**Homo sapiens Haptoglobin-related protein (HPR) [P00739]**

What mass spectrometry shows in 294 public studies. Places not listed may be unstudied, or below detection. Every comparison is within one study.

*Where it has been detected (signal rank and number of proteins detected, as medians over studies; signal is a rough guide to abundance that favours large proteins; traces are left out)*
• ovary [rank 83 of 2300 (1 study)]
• tonsil [rank 89 of 2200 (1 study)]
• appendix [rank 100 of 2000 (1 study)]
• anus [rank 190 of 2600 (1 study)]
• mural thrombus [rank 160 of 1700 (1 study)]
• medulloblastoma [rank 360 of 7200 (1 study)]
• seminal vesicle [rank 180 of 1800 (1 study)]
• surgical drain fluid [rank 180 of 1700 (1 study)]
• synovial fluid [rank 80 of 310 (3 studies, 77 to 110)]
• dermal interstitial fluid [rank 100 of 480 (1 study)]
• blood plasma (Homo sapiens with Severe acute respiratory syndrome coronavirus 2) [rank 83 of 290 (1 study)]
• blood plasma [rank 88 of 320 (75 studies, middle half 72 to 110)]
• drain fluid [rank 190 of 1500 (1 study)]
• follicular fluid [rank 140 of 590 (2 studies, 130 to 150)]
• blood serum [rank 100 of 320 (34 studies, middle half 80 to 120)]
• exhaled breath condensate [rank 100 of 270 (1 study)]
• blood [rank 200 of 950 (3 studies, 130 to 1900)]
• seroma fluid [rank 100 of 210 (1 study)]
• wound fluid [rank 210 of 750 (1 study)]
• thyroid [rank 340 of 1900 (3 studies, 82 to 1000)]
• bile duct [rank 540 of 4600 (1 study)]
• cerebrospinal fluid (Homo sapiens with Streptococcus pneumoniae) [rank 100 of 160 (1 study)]
• parietal cortex [rank 520 of 3700 (1 study)]
• carotid artery [rank 400 of 2200 (1 study)]
• occipital cortex [rank 570 of 3800 (1 study)]
• kidney perfusate [rank 170 of 310 (1 study)]
• exhaled breath condensate (Homo sapiens with Mycobacterium tuberculosis) [rank 160 of 240 (1 study)]
• gingival crevicular fluid [rank 310 of 880 (1 study)]
• endometrium [rank 670 of 4000 (1 study)]
• carotid atherosclerotic plaque [rank 750 of 4400 (1 study)]
• temporal lobe [rank 700 of 3800 (1 study)]
• bronchoalveolar lavage fluid [rank 490 of 1800 (3 studies, 390 to 500)]
• bronchoalveolar lavage fluid (Homo sapiens with Severe acute respiratory syndrome coronavirus 2) [rank 340 of 720 (1 study)]
• femoral artery [rank 760 of 3600 (1 study)]
• cerebrospinal fluid [rank 350 of 780 (23 studies, middle half 210 to 560)]
• lymph node perfusate [rank 500 of 1500 (1 study)]
• sonicate fluid [rank 570 of 1900 (2 studies, 260 to 870)]
• amniotic fluid [rank 550 of 1700 (2 studies, 520 to 570)]
• abdominal aorta [rank 340 of 600 (1 study)]
• aortic valve [rank 890 of 3800 (1 study)]
• inner annulus fibrosus [rank 450 of 970 (1 study)]
• outer annulus fibrosus [rank 570 of 1500 (1 study)]
• skull bone marrow [rank 980 of 4300 (1 study)]
• placenta [rank 760 of 2500 (1 study)]
• naive T cells [rank 1200 of 5400 (1 study)]
• skeletal muscle [rank 820 of 2300 (4 studies, 270 to 1400)]
• aqueous humor [rank 620 of 1300 (2 studies, 330 to 910)]
• saliva [rank 510 of 860 (4 studies, 410 to 520)]
• lung [rank 1300 of 4600 (6 studies, 120 to 5800)]
• pancreatic stroma [rank 850 of 2000 (1 study)]
• colorectal tumor [rank 1800 of 8000 (2 studies, 82 to 3400)]
• intervertebral disc [rank 740 of 1400 (1 study)]
• metastatic pancreatic ductal adenocarcinoma tumor [rank 1700 of 7000 (1 study)]
• ocular surface [rank 820 of 1600 (1 study)]
• mitral valve [rank 1100 of 3000 (1 study)]
• left atrium [rank 1600 of 5300 (1 study)]
• tear fluid [rank 1200 of 3100 (4 studies, 1200 to 1300)]
• medulla oblongata [rank 1200 of 2900 (1 study)]
• liver spheroids [rank 870 of 1500 (1 study)]
• breast [rank 1200 of 2600 (3 studies, 990 to 2200)]
• urinary bladder [rank 1600 of 4600 (1 study)]
• nasal secretions [rank 940 of 1400 (1 study)]
• visceral adipose tissue [rank 1300 of 2500 (1 study)]
• tumor interstitial fluid [rank 1200 of 2200 (1 study)]
• cardiac microtissues [rank 1400 of 2800 (1 study)]
• bile [rank 1200 of 2000 (2 studies, 1100 to 1300)]
• infrarenal aorta [rank 1300 of 2300 (1 study)]
• muscle-tendon tissue [rank 1500 of 3000 (1 study)]
• intestine [rank 1300 of 2200 (1 study)]
• adrenal gland [rank 2200 of 5600 (2 studies, 220 to 4100)]
• heart [rank 1700 of 3200 (2 studies, 290 to 3000)]
• skin [rank 1700 of 3400 (7 studies, 1000 to 3000)]
• liver metastasis [rank 2500 of 7000 (1 study)]
• skull [rank 2000 of 4200 (2 studies, 590 to 3400)]
• gingival crevicular fluid (Homo sapiens with microbial community) [rank 1600 of 2500 (1 study)]
• vertebra bone marrow [rank 2400 of 5400 (1 study)]
• ovarian tumor [rank 2800 of 7700 (2 studies, 2400 to 3200)]
• right atrium [rank 2400 of 5200 (2 studies, 1500 to 3400)]
• paraganglioma [rank 2000 of 3500 (1 study)]
• lung tumor [rank 2600 of 5700 (4 studies, 2300 to 3600)]
• meninges [rank 1800 of 2800 (2 studies, 1600 to 2000)]
• colon [rank 2400 of 4600 (4 studies, 98 to 2900)]
• pelvis bone marrow [rank 2700 of 5500 (1 study)]
• synovial membrane [rank 3100 of 7000 (1 study)]
• ECRF24 cells [rank 2200 of 3300 (1 study)]
• hepatocytes [rank 2600 of 4200 (2 studies, 1900 to 3200)]
• stratum corneum [rank 2400 of 3500 (1 study)]
• rectal cancer [rank 2500 of 4000 (1 study)]
• left ventricle [rank 2900 of 5000 (3 studies, 2500 to 4300)]
• pelvis [rank 3100 of 5400 (1 study)]
• liver [rank 2900 of 4900 (11 studies, middle half 2100 to 3200)]
• anterior lens capsule [rank 3200 of 5500 (1 study)]
• colon mucosa [rank 2800 of 4200 (1 study)]
• head and neck squamous cell carcinoma tumor [rank 4300 of 9200 (1 study)]
• myocardium [rank 3500 of 6000 (1 study)]
• thoracic aorta [rank 3900 of 6800 (1 study)]
• melanoma [rank 3700 of 6100 (2 studies, 3000 to 4400)]
• memory T cells [rank 3700 of 5500 (1 study)]
• cerebral cortex [rank 3900 of 6200 (2 studies, 3300 to 4600)]
• vertebra [rank 3800 of 5700 (1 study)]
• mobilized peripheral blood CD34+ cells [rank 5700 of 8300 (1 study)]

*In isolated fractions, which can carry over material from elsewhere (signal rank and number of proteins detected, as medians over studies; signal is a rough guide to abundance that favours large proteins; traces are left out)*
• bone marrow, extracellular vesicles [rank 22 of 950 (1 study)]
• blood plasma, HDL [rank 18 of 200 (1 study)]
• blood serum, IgA1 immune complex fraction [rank 13 of 45 (1 study)]
• blood plasma, extracellular vesicles [rank 53 of 740 (13 studies, middle half 26 to 84)]
• liver, RIPA-soluble fraction [rank 99 of 2200 (1 study)]
• blood serum, pH 7 detergent phase fraction [rank 39 of 170 (1 study)]
• blood serum, extracellular vesicles [rank 74 of 580 (2 studies, 45 to 100)]
• CD4+ T cells, cell surface [rank 64 of 420 (1 study)]
• blood plasma, depleted of abundant proteins [rank 110 of 850 (16 studies, middle half 65 to 210)]
• ascites, extracellular vesicles [rank 160 of 1500 (1 study)]
• ascites, soluble fraction [rank 87 of 380 (1 study)]
• blood serum, depleted of abundant proteins [rank 120 of 680 (6 studies, 25 to 230)]
• liver, RIPA-insoluble fraction [rank 210 of 1600 (1 study)]
• blood serum, extracellular vesicles (Homo sapiens with Mycobacterium tuberculosis) [rank 110 of 390 (1 study)]
• leukocyte- and platelet-rich fibrin, culture medium [rank 190 of 900 (1 study)]
• cerebrospinal fluid, extracellular vesicles [rank 250 of 1300 (1 study)]
• primary NK cells, extracellular vesicles [rank 360 of 1700 (1 study)]
• lung, extracellular vesicles [rank 500 of 1800 (1 study)]
• breast adipose tissue, extracellular vesicles [rank 570 of 2300 (1 study)]
• angular gyrus, sarkosyl-insoluble fraction [rank 1100 of 4000 (1 study)]

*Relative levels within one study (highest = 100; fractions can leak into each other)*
• fractions of blood plasma: extracellular vesicles 100, whole 50, depleted of abundant proteins 5

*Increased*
• 0.1% blood spike-in vs no blood, in cerebrospinal fluid from human donors: 9.6× (n=4)
• aneurysm tissue without thrombus vs control aorta, in infrarenal abdominal aorta tissue from human adults: 5.7× (n=5)
• day 18 vs day 0 of neuronal induction, 2D culture, in human ReNcell neural stem cells differentiated into neurons: 2.2× (n=2)
• 2 days after wounding vs 1 day after wounding, in full-thickness skin biopsies from leg wounds of healthy older adults: 1.4× (n=14)
• 7 days after wounding vs 1 day after wounding, in full-thickness skin biopsies from leg wounds of healthy older adults: 1.7× (n=14)
• reconditioning with whole blood vs decellularized, in tissue-engineered human veins: 4.7× (n=15)

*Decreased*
• adrenocortical tumour vs normal adrenal tissue, in adrenal gland tissue from children: 2.3× (n=32)
• preterm vs term birth, on day 1 of life, in circulating extracellular vesicles from blood plasma of preterm neonates vs circulating extracellular vesicles from blood plasma of term neonates: 3.4× (n=5)
• severe vs mild COVID-19, in extracellular vesicles isolated from human blood plasma: 2.8× (n=8)
• 4 months after COVID-19 vs acute phase, in serum from human adults depleted of abundant proteins: 2.5× (n=16)
• ARDS vs healthy controls, in serum from human adults: 2.3× (n=5)
• triple-negative breast tumor vs matched adjacent non-tumor tissue, in surgically resected breast tissue from patients with triple-negative breast cancer: 7.1× (n=9)
• colorectal cancer tumor vs adjacent normal tissue, in colon tissue from colorectal cancer patients: 1.7× (n=45)
• colorectal adenocarcinoma vs matched benign colonic mucosa, in colorectal adenocarcinoma tissue of colorectal cancer patients vs colonic mucosa of colorectal cancer patients: 2× (n=15)
• 10 µM tebufenpyrad vs DMSO solvent control, 24 h, in culture medium of differentiated human HepaRG cells: 4.1× (n=3)
• severe alcohol-related hepatitis vs healthy liver, in RIPA-soluble protein fraction of human liver tissue: 2.1× (n=11)
• compound T (48 h) vs DMSO, in human LNCaP cells: 2.3× (n=3)
• lung adenocarcinoma vs matched adjacent normal lung, in surgically resected lung tissue from lung adenocarcinoma patients: 1.8× (n=22)
• periodontitis vs periodontally healthy, in whole saliva of adults aged 55-64 years: 1.9× (n=15)
• postoperative leakage vs no leakage, day 3 after surgery, in postoperative abdominal drain fluid from patients after pancreatic surgery: 1.8× (n=14)

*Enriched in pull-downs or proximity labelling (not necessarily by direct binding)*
• streptolysin O pull-down vs GFP pull-down, 50% plasma, in pooled human plasma affinity-enriched on Strep-Tactin resin with a tagged bait: quantified only in SLO 50% (n=3, technical repeats)
• streptolysin O pull-down vs C5a peptidase pull-down, undiluted plasma, in pooled human plasma affinity-enriched on Strep-Tactin resin with a tagged bait: quantified only in SLO 100% (n=3, technical repeats)
• OxPAPC liposome pull-down vs PAPC liposome pull-down, CHAPS eluate, in streptavidin-bead pull-downs from pooled human blood plasma: 2.2× (n=3)
• OxPAPC liposome pull-down vs PAPC liposome pull-down, SDS eluate, in streptavidin-bead pull-downs from pooled human blood plasma: 2.3× (n=3)

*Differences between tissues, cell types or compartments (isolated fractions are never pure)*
• EV-rich SEC fraction vs bulk protein SEC fraction, in Homo sapiens ascites: 3.4× lower (n=12)
• extracellular vesicles vs neat plasma, in Homo sapiens blood plasma: 6.7× higher (n=2, technical repeats)
• IgA1 immune complex fraction vs monomeric IgA1 fraction, in Homo sapiens blood serum: 52× higher (n=11)
• polymeric IgA1 fraction vs monomeric IgA1 fraction, in Homo sapiens blood serum: 15× higher (n=9)
• extracellular vesicles vs input CSF, in Homo sapiens cerebrospinal fluid: 4.2× higher (n=2, technical repeats)
• cerebrospinal fluid vs blood plasma, medulloblastoma patients, in Homo sapiens extracellular vesicles: 7.1× lower (n=3)
• hepatic stellate cells vs hepatocytes, in Homo sapiens: quantified only in Hepatocytes (n=3)
• liver sinusoidal endothelial cells vs hepatocytes, in Homo sapiens: quantified only in Hepatocytes (n=3)